Title: Metabolites identified in Qianliang dark tea leaves (Camellia sinensis)

Qianliang tea is a dark tea from Anhua in Hunan, traditionally packed into long cylinders and aged. Dark teas take their character from microbial fermentation of the leaf. Compounds were identified by LC-MS/MS spectral library matching, using samples from different producers and storage times.

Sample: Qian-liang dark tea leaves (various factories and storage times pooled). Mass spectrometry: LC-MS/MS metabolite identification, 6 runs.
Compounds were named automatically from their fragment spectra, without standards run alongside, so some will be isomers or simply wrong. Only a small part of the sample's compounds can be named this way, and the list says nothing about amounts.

Arginine: identified in 6 of 6 runs; Gallic acid: identified in 6 of 6 runs; Glutamic acid: identified in 6 of 6 runs; Glycerophosphocholine: identified in 6 of 6 runs; Guanine: identified in 6 of 6 runs; Quinic acid: identified in 6 of 6 runs; 4-Guanidinobutanoic acid: identified in 5 of 6 runs; Loliolide: identified in 4 of 6 runs; Phosphocholine: identified in 3 of 6 runs.

The matches are common tea and plant constituents: gallic and quinic acids, arginine, glutamic acid and guanine, plus the carotenoid-derived lactone loliolide.